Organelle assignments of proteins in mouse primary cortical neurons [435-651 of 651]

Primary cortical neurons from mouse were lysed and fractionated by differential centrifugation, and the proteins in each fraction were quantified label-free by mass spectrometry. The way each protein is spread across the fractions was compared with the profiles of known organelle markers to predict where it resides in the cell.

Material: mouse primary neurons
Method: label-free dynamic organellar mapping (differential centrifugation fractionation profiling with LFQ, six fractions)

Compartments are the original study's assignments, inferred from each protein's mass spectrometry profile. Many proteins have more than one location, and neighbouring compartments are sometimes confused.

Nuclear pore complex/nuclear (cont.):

| gene | protein name |
| --- | --- |
| Ahctf1 | Protein ELYS |
| Arid2 | AT-rich interactive domain-containing protein 2 |
| Atad2b | ATPase family, AAA domain containing 2B |
| Atm | Serine-protein kinase ATM |
| Atrx | Transcriptional regulator ATRX |
| Bcl7a | B-cell CLL/lymphoma 7 protein family member A |
| Bms1 | BMS1 homolog, ribosome assembly protein (Yeast) |
| Bop1 | Ribosome biogenesis protein BOP1 |
| Bptf | Bromodomain PHD finger transcription factor |
| Cbx2 | Chromobox protein homolog 2 |
| Cbx5 | Chromobox protein homolog 5 |
| Cenpv | Centromere protein V |
| Cggbp1 | CGG triplet repeat-binding protein 1 |
| Champ1 | Chromosome alignment-maintaining phosphoprotein 1 |
| Ctcf | Transcriptional repressor CTCF |
| Ddx31 | ATP-dependent DNA helicase DDX31 |
| Ddx50 | ATP-dependent RNA helicase DDX50 |
| Ddx51 | ATP-dependent RNA helicase DDX51 |
| Ddx54 | ATP-dependent RNA helicase DDX54 |
| Dhx37 | DEAH (Asp-Glu-Ala-His) box polypeptide 37 |
| Dhx38 | Pre-mRNA-splicing factor ATP-dependent RNA helicase PRP16 |
| Dnmt3a | DNA (cytosine-5)-methyltransferase 3A |
| Ep300 | Histone acetyltransferase p300 |
| Fbl | rRNA 2'-O-methyltransferase fibrillarin |
| Gm29609 | General transcription factor 3C polypeptide 2 |
| H1-0 | Histone H1.0 |
| H1f10 | H1 histone family, member X |
| Hmga2 | High mobility group protein HMGI-C |
| Hmgn5 | High mobility group nucleosome-binding domain-containing protein 5 |
| IntS13 | Integrator complex subunit 13 |
| Ints14 | Integrator complex subunit 14 |
| Ints5 | Integrator complex subunit 5 |
| Ints6 | Integrator complex subunit 6 |
| Khdrbs2 | KH domain-containing, RNA-binding, signal transduction-associated protein 2 |
| Kif4 | Chromosome-associated kinesin KIF4 |
| Lbr | Delta(14)-sterol reductase LBR |
| Lmnb1 | Lamin-B1 |
| Macroh2a1 | Core histone macro-H2A.1 |
| Macroh2a2 | Core histone macro-H2A.2 |
| Med29 | Mediator of RNA polymerase II transcription subunit 29 |
| Mki67 | Proliferation marker protein Ki-67 |
| Morc2a | ATPase MORC2A |
| Mphosph10 | U3 small nucleolar ribonucleoprotein protein MPP10 |
| Mta1 | Metastasis associated 1 |
| Mta2 | Metastasis-associated protein MTA2 |
| Nat10 | RNA cytidine acetyltransferase |
| Ncoa5 | Nuclear receptor coactivator 5 |
| Noc3l | Nucleolar complex protein 3 homolog |
| Nolc1 | Nucleolar and coiled-body phosphoprotein 1 |
| Nop14 | Nucleolar protein 14 |
| Nop56 | Nucleolar protein 56 |
| Numa1 | Nuclear mitotic apparatus protein 1 |
| Nup133 | Nuclear pore complex protein Nup133 |
| Nup153 | Nuclear pore complex protein Nup153 |
| Nup155 | Nuclear pore complex protein Nup155 |
| Nup188 | Nucleoporin NUP188 |
| Nup214 | Nuclear pore complex protein Nup214 |
| Nup35 | Nucleoporin NUP35 |
| Nup37 | Nucleoporin Nup37 |
| Nup50 | Nuclear pore complex protein Nup50 |
| Nup54 | Nuclear pore complex protein Nup54 |
| Nup85 | Nuclear pore complex protein Nup85 |
| Nup98 | Nuclear pore complex protein Nup98-Nup96 |
| Paf1 | RNA polymerase II-associated factor 1 homolog |
| Parp1 | Poly [ADP-ribose] polymerase |
| Parp2 | Poly [ADP-ribose] polymerase 2 |
| Pcf11 | Pre-mRNA cleavage complex 2 protein Pcf11 |
| Pdcd11 | Protein RRP5 homolog |
| Phc2 | Polyhomeotic-like protein 2 |
| Phf2 | Lysine-specific demethylase PHF2 |
| Phf3 | PHD finger protein 3 |
| Polr2g | DNA-directed RNA polymerase II subunit RPB7 |
| Pou3f3 | POU domain, class 3, transcription factor 3 |
| Psip1 | PC4 and SFRS1-interacting protein |
| Pwwp3a | PWWP domain-containing DNA repair factor 3A |
| Qser1 | Glutamine and serine-rich protein 1 |
| Rad21 | Double-strand-break repair protein rad21 homolog |
| Ranbp2 | E3 SUMO-protein ligase RanBP2 |
| Rangap1 | Ran GTPase-activating protein 1 |
| Rbbp4 | Histone-binding protein RBBP4 |
| Rbm12b1 | RNA-binding protein 12B-A |
| Rbm45 | RNA-binding protein 45 |
| Rpl7l1 | Large ribosomal subunit protein uL30-like 1 |
| Rrp9 | U3 small nucleolar RNA-interacting protein 2 |
| Rrs1 | Ribosome biogenesis regulatory protein homolog |
| Rsf1 | Remodeling and spacing factor 1 |
| Safb2 | Scaffold attachment factor B2 |
| Scaf11 | SR-related CTD-associated factor 11 |
| Sfswap | Splicing factor, suppressor of white-apricot homolog |
| Sltm | SAFB-like transcription modulator |
| Smarca5 | SWI/SNF-related matrix-associated actin-dependent regulator of chromatin subfamily A member 5 |
| Smarcb1 | SWI/SNF-related matrix-associated actin-dependent regulator of chromatin subfamily B member 1 |
| Smarce1 | SWI/SNF-related matrix-associated actin-dependent regulator of chromatin subfamily E member 1 |
| Smc6 | Structural maintenance of chromosomes protein 6 |
| Smchd1 | Structural maintenance of chromosomes flexible hinge domain-containing protein 1 |
| Sugp1 | SURP and G-patch domain-containing protein 1 |
| Supt6h | Transcription elongation factor SPT6 |
| Taf4 | TATA-box binding protein associated factor 4 |
| Tbl3 | Transducin beta-like protein 3 |
| Terf2ip | Telomeric repeat-binding factor 2-interacting protein 1 |
| Tmpo | Lamina-associated polypeptide 2, isoforms alpha/zeta |
| Top1 | DNA topoisomerase 1 |
| Top2a | DNA topoisomerase 2-alpha |
| Top2b | DNA topoisomerase 2-beta |
| Tpx2 | Targeting protein for Xklp2 |
| Ubqln4 | Ubiquilin-4 |
| Utp14a | U3 small nucleolar RNA-associated protein 14 homolog A |
| Utp15 | U3 small nucleolar RNA-associated protein 15 homolog |
| Wdr3 | WD repeat-containing protein 3 |
| Wdr43 | WD repeat-containing protein 43 |
| Wdr46 | WD repeat-containing protein 46 |
| Wdr5 | WD repeat-containing protein 5 |
| Wdr75 | WD repeat-containing protein 75 |
| Wiz | Widely-interspaced zinc finger motifs |
| Xrcc1 | DNA repair protein XRCC1 |
| Zc3h13 | Zinc finger CCCH domain-containing protein 13 |
| Zfp37 | Zinc finger protein 37 |
| Zmym2 | Zinc finger MYM-type protein 2 |
| Zmynd8 | Zinc finger, MYND-type containing 8 |
| Znf219 | Zinc finger protein 219 |
| Znf462 | Zinc finger protein 462 |
| Znf609 | Zinc finger protein 609 |
| Znf629 | Zinc finger protein 629 |
| Zscan21 | Zinc finger and SCAN domain-containing protein 21 |

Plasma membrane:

| gene | protein | note |
| --- | --- | --- |
| Ano6 | Anoctamin-6 |  |
| Anxa5 | Annexin A5 |  |
| Ap2a2 | AP-2 complex subunit alpha-2 |  |
| Arhgap33 | Rho GTPase-activating protein 33 |  |
| Atp1a1 | Sodium/potassium-transporting ATPase subunit alpha-1 |  |
| Atp2b1 | Plasma membrane calcium-transporting ATPase 1 |  |
| Basp1 | Brain acid soluble protein 1 |  |
| Bmpr2 | Bone morphogenetic protein receptor type-2 |  |
| Cadm4 | Cell adhesion molecule 4 |  |
| Cd47 | Leukocyte surface antigen CD47 |  |
| Cdc42 | Cell division control protein 42 homolog |  |
| Cdh13 | Cadherin-13 |  |
| Celsr1 | Cadherin EGF LAG seven-pass G-type receptor 1 |  |
| Cemip2 | Cell surface hyaluronidase |  |
| Chl1 | Neural cell adhesion molecule L1-like protein |  |
| Clmp | CXADR-like membrane protein |  |
| Cltb | Clathrin light chain B | annotated in UniProt as cytoplasmic vesicle membrane and membrane |
| Cndp2 | Cytosolic non-specific dipeptidase | annotated in UniProt as cytoplasm |
| Cntn2 | Contactin-2 |  |
| Epb41l2 | Band 4.1-like protein 2 |  |
| Epb41l3 | Band 4.1-like protein 3 |  |
| Epn2 | Epsin-2 | annotated in UniProt as cytoplasm |
| Esyt2 | Extended synaptotagmin-2 |  |
| Fam234a | Protein FAM234A |  |
| Farp1 | FERM, ARHGEF and pleckstrin domain-containing protein 1 |  |
| Fchsd2 | F-BAR and double SH3 domains protein 2 |  |
| Flot2 | Flotillin-2 |  |
| Flrt3 | Leucine-rich repeat transmembrane protein FLRT3 |  |
| Fmn2 | Formin-2 |  |
| Frs2 | Fibroblast growth factor receptor substrate 2 |  |
| Gap43 | Neuromodulin |  |
| Gna13 | Guanine nucleotide-binding protein subunit alpha-13 |  |
| Gnai1 | Guanine nucleotide-binding protein G(i) subunit alpha-1 |  |
| Gnai3 | Guanine nucleotide-binding protein G(i) subunit alpha-3 |  |
| Gnao1 | Guanine nucleotide-binding protein G(o) subunit alpha |  |
| Gng2 | Guanine nucleotide-binding protein G(I)/G(S)/G(O) subunit gamma-2 |  |
| Got1 | Aspartate aminotransferase, cytoplasmic | annotated in UniProt as cytoplasm |
| Gpc4 | Glypican-4 |  |
| Gprin1 | G protein-regulated inducer of neurite outgrowth 1 |  |
| Insr | Insulin receptor |  |
| Iqgap1 | Ras GTPase-activating-like protein IQGAP1 |  |
| Iqgap2 | Ras GTPase-activating-like protein IQGAP2 |  |
| Itga5 | Integrin alpha-5 |  |
| Itga6 | Integrin alpha-6 |  |
| Itgb8 | Integrin beta-8 |  |
| Itsn1 | Intersectin-1 |  |
| Lamp2 | Lysosome-associated membrane glycoprotein 2 |  |
| Lrrc4b | Leucine-rich repeat-containing protein 4B |  |
| Lrrc8a | Volume-regulated anion channel subunit LRRC8A |  |
| Lrrc8d | Volume-regulated anion channel subunit LRRC8D |  |
| Marcks | Myristoylated alanine-rich C-kinase substrate |  |
| Ncam1 | Neural cell adhesion molecule 1 |  |
| Ncstn | Nicastrin |  |
| Nectin2 | Nectin-2 |  |
| Niban2 | Protein Niban 2 |  |
| Nrp1 | Neuropilin-1 |  |
| Opcml | Opioid binding protein/cell adhesion molecule-like |  |
| P10404 | MLV-related proviral Env polyprotein |  |
| Palm | Paralemmin-1 |  |
| Panx1 | Pannexin-1 |  |
| Pcdhgc3 | Protocadherin gamma-C3 |  |
| Pip4p2 | Type 2 phosphatidylinositol 4,5-bisphosphate 4-phosphatase |  |
| Plxna4 | Plexin-A4 |  |
| Plxnb1 | Plexin-B1 |  |
| Plxnb2 | Plexin-B2 |  |
| Prkce | Protein kinase C epsilon type |  |
| Prrt2 | Proline-rich transmembrane protein 2 |  |
| Psen1 | Presenilin-1 |  |
| Ptgfrn | Prostaglandin F2 receptor negative regulator | annotated in UniProt as endoplasmic reticulum and Golgi |
| Ptk7 | Inactive tyrosine-protein kinase 7 |  |
| Rala | Ras-related protein Ral-A |  |
| Rap2c | Ras-related protein Rap-2c | annotated in UniProt as cytoplasm and recycling endosome membrane |
| Rras2 | Ras-related protein R-Ras2 |  |
| Scrib | Protein scribble homolog |  |
| Scrn1 | Secernin-1 | annotated in UniProt as cytoplasm |
| Sema4c | Semaphorin-4C | annotated in UniProt as postsynaptic density membrane and cytoplasmic vesicle |
| Sema4d | Semaphorin-4D |  |
| Sh3bp4 | SH3 domain-binding protein 4 |  |
| Slc20a2 | Sodium-dependent phosphate transporter 2 |  |
| Slc38a2 | Sodium-coupled neutral amino acid symporter 2 |  |
| Slc39a10 | Zinc transporter ZIP10 |  |
| Slc7a5 | Large neutral amino acids transporter small subunit 1 |  |
| Slc7a6 | Y+L amino acid transporter 2 |  |
| Smpd3 | Sphingomyelin phosphodiesterase 3 |  |
| Sppl2a | Signal peptide peptidase-like 2A | annotated in UniProt as late endosome membrane and lysosome |
| Sstr2 | Somatostatin receptor type 2 |  |
| Stx1b | Syntaxin-1B |  |
| Tbc1d10b | TBC1 domain family member 10B | annotated in UniProt as cytoplasm |
| Tln1 | Talin-1 |  |
| Tspan14 | Tetraspanin-14 |  |
| Ttc7b | Tetratricopeptide repeat protein 7B |  |
| Ubtd2 | Ubiquitin domain-containing protein 2 | annotated in UniProt as cytoplasm |
| Washc4 | WASH complex subunit 4 | annotated in UniProt as early endosome |